**Staphylococcus aureus NDxxF motif lipoprotein (SAOUHSC_00362)**

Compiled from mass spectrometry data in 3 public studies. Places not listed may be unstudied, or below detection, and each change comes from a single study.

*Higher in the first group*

* pknB deletion vs wild type [Staphylococcus aureus cultures exposed to acidic DMEM]: 1.5x (n=4)
* monensin-resistant mutant 2 vs susceptible parent strain [Staphylococcus aureus USA300 JE2 strains grown in Mueller-Hinton broth]: 1.3x (n=2)
* monensin-resistant mutant 3 vs susceptible parent strain [Staphylococcus aureus USA300 JE2 strains grown in Mueller-Hinton broth]: 1.4x (n=2)
* 3.13 µM I16 vs DMSO, stationary phase [Staphylococcus aureus NCTC 8325 cultures in stationary growth phase]: 1.5x (n=3)